Zinc finger protein 684 (ZNF684), Homo sapiens

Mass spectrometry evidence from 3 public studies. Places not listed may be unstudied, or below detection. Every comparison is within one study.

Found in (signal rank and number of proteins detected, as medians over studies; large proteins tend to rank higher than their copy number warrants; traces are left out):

- Merkel cell carcinoma xenograft tumor (Homo sapiens with Mus musculus); rank 6400 of 11000 (1 study)

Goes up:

- human MEL202 uveal melanoma cells with SF3B1 R625G mutation | talazoparib (50 nM, 48 h) vs DMSO | 1.4x (n=3)

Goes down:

- PMA-differentiated human THP-1 macrophages | MVA infection (12 h) vs mock-infected (12 h) | 1.5x (n=2)
- PMA-differentiated human THP-1 macrophages | MVA infection with cytosine arabinoside (12 h) vs mock-infected (12 h) | 1.3x (n=2)